== Plasma membrane-enriched proteome of human neuroblastoma xenograft model NB1643 grown in mice [1-301 of 4226] ==

Human neuroblastoma tumor tissue from the NB1643 xenograft model was grown in mice, then homogenized. Membranes were separated on sucrose density gradients to enrich plasma membrane proteins, the aim being to find cell-surface proteins that could serve as antibody or CAR-T targets. Neuroblastoma is a childhood cancer of the developing sympathetic nervous system.

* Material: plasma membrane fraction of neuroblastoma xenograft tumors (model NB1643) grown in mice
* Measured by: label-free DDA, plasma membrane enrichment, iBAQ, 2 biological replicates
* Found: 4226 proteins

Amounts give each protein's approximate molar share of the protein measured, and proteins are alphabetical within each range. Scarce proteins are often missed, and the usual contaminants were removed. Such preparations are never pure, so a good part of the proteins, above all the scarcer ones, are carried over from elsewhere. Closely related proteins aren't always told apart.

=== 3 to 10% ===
Gene name	Known location
ACTG1	cytoplasm and cytoskeleton
TUBA1B	cytoplasm and cytoskeleton

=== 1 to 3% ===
Gene name	Known location
BASP1	cell membrane and cell projection
CFL1	nucleus and cytoplasm
GNG4	cell membrane
H2BC21/H2BC3/H2BC17/…	nucleus and chromosome
H3C15	nucleus and chromosome
H4C1	nucleus and chromosome
PTMA	nucleus
TUBB4B	cytoplasm and cytoskeleton

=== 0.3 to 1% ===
Symbol	Known location
ARHGDIA	cytoplasm
ATP1A3	cell membrane
ATP5F1A	mitochondrion and cell membrane
ATP5F1B	mitochondrion
BSG	melanosome and cell membrane
CALM3/CALM2/CALM1	cytoplasm and cytoskeleton
CANX	endoplasmic reticulum and mitochondrion
CD81	cell membrane and basolateral cell membrane
DPYSL2	cytoplasm and cytosol
EEF1A1/EEF1A1P5	cytoplasm and nucleus
ENO1	cytoplasm and cell membrane
GAP43	cell membrane and cell projection
GAPDH	cytoplasm and cytosol
GNAI3	cytoplasm and cell membrane
GNAO1	cell membrane and membrane
GNB1	
GNB2	cytoplasm and perinuclear region
GNG2	cell membrane
H2AC20/H2AC18	nucleus and chromosome
H3C1/H3-4/H3-5	nucleus and chromosome
HSP90AA1	nucleus and cytoplasm
HSP90AB1	cytoplasm and melanosome
HSP90B1	endoplasmic reticulum and sarcoplasmic reticulum lumen
HSPA5	endoplasmic reticulum and melanosome
HSPA8	cytoplasm and melanosome
MAOA	mitochondrion
MARCKS	cell membrane and cytoplasm
NCAM1	cell membrane and secreted
NME1	cytoplasm and nucleus
PDIA3	endoplasmic reticulum and melanosome
PKM	cytoplasm and nucleus
PPIA	cytoplasm and secreted
PPIB	virion and endoplasmic reticulum
SUMO2/SUMO4	nucleus and pml body
TUBB	cytoplasm and cytoskeleton
TUBB2B	cytoplasm and cytoskeleton
UCHL1	cytoplasm and endoplasmic reticulum
YWHAE	nucleus and cytoplasm
YWHAQ	cytoplasm
YWHAZ	cytoplasm and melanosome

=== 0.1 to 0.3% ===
Gene	Known location
ALDOA	cytoplasm and myofibril
ANP32A	nucleus and cytoplasm
ANXA6	cytoplasm and melanosome
ARF1	Golgi and synapse
ARF4	Golgi and membrane
ARL6IP5	endoplasmic reticulum and cell membrane
ARL8B	late endosome membrane and lysosome
ATP1A1	cell membrane and basolateral cell membrane
ATP1B1	cell membrane and apical cell membrane
ATP1B3	apical cell membrane and basolateral cell membrane
ATP2A2	endoplasmic reticulum and sarcoplasmic reticulum membrane
ATP5ME	mitochondrion
ATP5MK	mitochondrion
ATP5PF	mitochondrion
CALR	endoplasmic reticulum and cytoplasm
CD200	cell membrane
CD59	cell membrane and secreted
CHGA	secreted and cytoplasmic vesicle
CKB	cytoplasm and cytosol
CLTC	cytoplasmic vesicle membrane and membrane
CNTN1	cell membrane
COX7A2	mitochondrion
CRABP1	cytoplasm
CRMP1	cytoplasm and cytoskeleton
CTNNA2	cell membrane and cytoplasm
CTNNB1	cytoplasm and nucleus
CYB5R3	endoplasmic reticulum and mitochondrion
CYCS	mitochondrion
DBH	cytoplasmic vesicle and secretory vesicle lumen
EIF4A1	cytoplasm and perinuclear region
EIF5A/EIF5AL1	cytoplasm and nucleus
FABP5	cytoplasm and nucleus
FAM163B	membrane
FLOT1	cell membrane and endosome
FLOT2	cell membrane and membrane
FSCN1	cytoplasm and cytosol
FXYD6	cell membrane
GANAB	endoplasmic reticulum and Golgi
GDI2	cytoplasm and membrane
GFRA3	cell membrane
GNA13	cell membrane and melanosome
GNAI2	cytoplasm and cytoskeleton
GNAQ	cell membrane and Golgi
GNB4	
GNG12	cell membrane
GNG3	cell membrane
GSTP1	cytoplasm and mitochondrion
H1-0	nucleus and chromosome
H1-2	nucleus and chromosome
H1-5	nucleus and chromosome
H2AZ2/H2AZ1	nucleus and chromosome
H2BC14/H2BC15/H2BC9/…	nucleus and chromosome
HINT1	cytoplasm and nucleus
HMGB1/HMGB1P1	nucleus and chromosome
HNRNPK	cytoplasm and nucleus
HRAS	cell membrane and Golgi
HSD17B12	endoplasmic reticulum
HSPD1	mitochondrion
KPNB1	cytoplasm and nucleus
LDHA	cytoplasm
LDHB	cytoplasm and mitochondrion
LGALS1	secreted and extracellular space
LRRC59	microsome membrane and endoplasmic reticulum
MARCKSL1	cytoplasm and cytoskeleton
MDH2	mitochondrion
NDRG1	cytoplasm and cytosol
NDUFA5	mitochondrion
NME2	cytoplasm and cell projection
NPM1	nucleus and nucleolus
NPY	secreted and cytoplasmic vesicle
P4HB	endoplasmic reticulum and melanosome
PDIA6	endoplasmic reticulum and cell membrane
PEBP1	cytoplasm
PFN1	cytoplasm and cytoskeleton
PGAM1	
PGK1	cytoplasm and cytosol
PGRMC1	microsome membrane and smooth endoplasmic reticulum membrane
PHB1	mitochondrion and nucleus
PHB2	mitochondrion and cytoplasm
PHGDH	
PPP2R1A	cytoplasm and nucleus
PRDX1	cytoplasm and melanosome
PRDX2	cytoplasm
PRDX6	cytoplasm and lysosome
PRKCSH	endoplasmic reticulum
RAB14	recycling endosome and early endosome membrane
RAB2A	endoplasmic reticulum and melanosome
RAB5C	cell membrane and early endosome membrane
RAB7A	cytoplasmic vesicle and phagosome membrane
RAC1	cell membrane and melanosome
RAN	nucleus and cytoplasm
RANBP1	
RAP1A	cell membrane and cytoplasm
RBP1	cytoplasm and lipid droplet
RHOA	cell membrane and cytoplasm
RHOB	late endosome membrane and cell membrane
RPL10A	cytoplasm
RPL12	cytoplasm
RPL13	cytoplasm
RPL14	cytoplasm
RPL18	cytoplasm and cytosol
RPL30	cytoplasm
RPL4	cytoplasm
RPL7A	cytoplasm
RPLP0/RPLP0P6	nucleus and cytoplasm
RPLP1	
RPLP2	
RPN1	endoplasmic reticulum and melanosome
RPN2	endoplasmic reticulum
RPS27A	cytoplasm and nucleus
SCAMP1	Golgi and recycling endosome membrane
SCAMP3	membrane
SCARB2	lysosome
SET	cytoplasm and cytosol
SLC16A1	cell membrane and basolateral cell membrane
SLC2A1	cell membrane and melanosome
SNAP25	cytoplasm and perinuclear region
SOD1	cytoplasm and nucleus
SSR4	endoplasmic reticulum
STMN1	cytoplasm and cytoskeleton
STXBP1	cytoplasm and cytosol
THY1	cell membrane
TMEM63B	cell membrane and endoplasmic reticulum
TMSB4X	cytoplasm and cytoskeleton
TUBA1C	cytoplasm and cytoskeleton
TUBB3	cytoplasm and cytoskeleton
TUBB8	cytoplasm and cytoskeleton
TXN	nucleus and cytoplasm
UBE2N/UBE2NL	nucleus and cytoplasm
UQCR10	mitochondrion
UQCRC1	mitochondrion
UQCRC2	mitochondrion
UQCRH	mitochondrion
VAMP2	cytoplasmic vesicle and secretory vesicle
VAMP3	early endosome membrane and recycling endosome membrane
VDAC1	mitochondrion and cell membrane
VDAC2	mitochondrion and membrane
YWHAG	cytoplasm and cytosol
YWHAH	

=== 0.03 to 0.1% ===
Gene name	Known location
ANP32E	cytoplasm and nucleus
APOC1	secreted
ATP5F1C	mitochondrion
ATP5F1D	mitochondrion
ATP5PD	mitochondrion
ATP5PO	mitochondrion
ATP6V0A1	cytoplasmic vesicle and clathrin-coated vesicle membrane
ATP6V0D1	membrane and lysosome
ATP6V1B2	apical cell membrane and melanosome
BANF1	nucleus and chromosome
CALU	endoplasmic reticulum and Golgi
CCT2	cytoplasm
CCT3	cytoplasm
CCT5	cytoplasm and cytoskeleton
CCT6A	cytoplasm
CCT7	cytoplasm
CCT8	cytoplasm and cytoskeleton
CD47	cell membrane
CKAP4	endoplasmic reticulum and cell membrane
COX6A1	mitochondrion
CTNND1	cell junction and adherens junction
CYB5B	mitochondrion
DCAKD	
DDOST	endoplasmic reticulum
DNAJC5	cytoplasm and cytosol
DPYSL3	cytoplasm and cell projection
DYNLL2	cytoplasm and cytoskeleton
EBP	endoplasmic reticulum and nucleus
EEF1B2	
EEF2	cytoplasm and nucleus
ENO2	cytoplasm and cell membrane
FASN	cytoplasm and melanosome
FIS1	mitochondrion and peroxisome
GDI1	cytoplasm and Golgi
GLIPR2	Golgi
GNA11	cell membrane and cytoplasm
GNAI1	nucleus and cytoplasm
HACD3	endoplasmic reticulum
HNRNPD	nucleus and cytoplasm
HYOU1	endoplasmic reticulum
LAMTOR5	lysosome and cytoplasm
LMAN1	endoplasmic reticulum and Golgi
MAP1B	cytoplasm and cytoskeleton
MDH1	cytoplasm and cytosol
MGST3	mitochondrion
MPDU1	membrane
MT-ATP6	mitochondrion
MTCH2	mitochondrion
MXRA7	membrane
MYL12B	
NCL	nucleus and nucleolus
PAFAH1B3	cytoplasm
PAICS	
PCBP1	nucleus and cytoplasm
PCBP2	nucleus and cytoplasm
PCSK1N	secreted and Golgi
PDIA4	endoplasmic reticulum and melanosome
PGRMC2	membrane and nucleus
PPA1	cytoplasm
PRAF2	endosome membrane
PTGES3	cytoplasm
PTRH2	mitochondrion
RAB11B	recycling endosome membrane and cytoplasmic vesicle
RAB1A	Golgi and endoplasmic reticulum
RAB35	cell membrane and membrane
RALA	cell membrane and cleavage furrow
RAP1B/RAP1BL	cell membrane and cytoplasm
RPL10	cytoplasm
RPL11	nucleus and nucleolus
RPL21	cytoplasm and cytosol
RPL23	cytoplasm
RPL23A	cytoplasm and nucleus
RPL36	cytoplasm and cytosol
RPL5	cytoplasm and nucleus
RPL7	cytoplasm
RPL8	cytoplasm
RPL9	cytoplasm
RPS13	cytoplasm and nucleus
RPS14	cytoplasm and nucleus
RPS27	cytoplasm and nucleus
RPS5	cytoplasm and nucleus
RPS7	cytoplasm and cytoskeleton
RPSA	cell membrane and cytoplasm
RTN1	endoplasmic reticulum and Golgi
SEC22B	endoplasmic reticulum and Golgi
SEC61B	endoplasmic reticulum
SEC61G	endoplasmic reticulum
SLC10A4	cell membrane
SLC18A3	cytoplasmic vesicle and secretory vesicle
SPCS1	endoplasmic reticulum
SRP14	cytoplasm
ST13/ST13P5/ST13P4	cytoplasm
STMN2	cytoplasm and perinuclear region
STX1B	membrane and nucleus
TAGLN3	
TMED10	endoplasmic reticulum and Golgi
TMED2	cytoplasmic vesicle membrane and cytoplasmic vesicle
TMEM205	membrane
TMSB10	cytoplasm and cytoskeleton
TOMM20	mitochondrion
TOMM22	mitochondrion
TOMM6	mitochondrion
TOMM70	mitochondrion
TRIM28	nucleus
UQCRB	mitochondrion
VAPA	endoplasmic reticulum and cell membrane
VAPB	endoplasmic reticulum
VAT1	cytoplasm and mitochondrion
VCP	cytoplasm and cytosol
VGF	secreted and cytoplasmic vesicle
XRCC6	nucleus and chromosome
YWHAB	cytoplasm and melanosome

Neuronal growth and adhesion proteins rank high, including GAP43, BASP1, NCAM1, UCHL1 and the neuronal sodium pump subunit ATP1A3, alongside many heterotrimeric G-protein subunits. The fraction is not pure plasma membrane: histones, ER chaperones and mitochondrial ATP synthase are also abundant. Proteins from the mouse host that share sequence with human proteins can be assigned to the human entries.